## ATP13A5 Probable cation-transporting ATPase 13A5 in Homo sapiens

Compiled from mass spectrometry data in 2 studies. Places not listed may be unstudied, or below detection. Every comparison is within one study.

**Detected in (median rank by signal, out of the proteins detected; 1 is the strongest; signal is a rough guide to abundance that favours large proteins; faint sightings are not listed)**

saliva | no. 630 of 1000 (1 study)

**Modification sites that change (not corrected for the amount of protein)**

T715 phosphorylation (Q4VNC0): SCF (8 min) vs untreated — human skin-derived mast cells cultured from skin — quantified only in SCF 8 min (n=3)
T715 phosphorylation (Q4VNC0): SCF (30 min) vs untreated — human skin-derived mast cells cultured from skin — quantified only in SCF 30 min (n=3)
T715 phosphorylation (Q4VNC0): SCF (8 min) vs untreated — human skin-derived mast cells cultured from foreskin tissue — quantified only in SCF 8 min (n=3)
T715 phosphorylation (Q4VNC0): SCF (30 min) vs untreated — human skin-derived mast cells cultured from foreskin tissue — quantified only in SCF 30 min (n=3)